**Liver lipids of cynomolgus macaques on a high-fat high-sugar diet versus chow**

Aged male cynomolgus macaques were switched from standard chow to a diet with at least 30% sugar, 15% fat and 0.5% cholesterol, and became prediabetic over roughly 15 months. Their livers were compared with those of chow-fed healthy monkeys of similar age. Lipids were measured by targeted LC-MS/MS in negative ion mode.

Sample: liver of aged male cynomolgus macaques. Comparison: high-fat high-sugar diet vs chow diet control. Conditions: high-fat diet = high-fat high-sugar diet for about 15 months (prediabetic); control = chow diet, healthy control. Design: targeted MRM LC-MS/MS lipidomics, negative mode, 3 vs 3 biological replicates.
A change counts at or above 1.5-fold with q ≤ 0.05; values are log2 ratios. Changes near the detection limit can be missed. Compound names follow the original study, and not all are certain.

Of 125 compounds tested, 5 were higher and 4 lower in “high-fat diet” than in “control”.

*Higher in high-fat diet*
compound	log2 fold change
FA 16:2	+2.4
FA 16:1	+1.8
FA 18:1	+1.6
FA 17:1	+1.6
FA 16:0	+0.7

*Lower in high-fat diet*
metabolite	log2 fold change
PC 18:0/20:2	-2.2
PC 16:0/20:2	-2.2
PE 20:2_16:0	-1.4
PE 16:0/20:3	-1.1

Free fatty acids rise, most strongly the unsaturated 16:2, 16:1, 17:1 and 18:1 species. Phospholipids with 20:2 or 20:3 chains fall. Both the dietary fat and lipogenesis driven by the high sugar intake could feed the fatty acid increase, and the livers of these animals contained lipid droplets.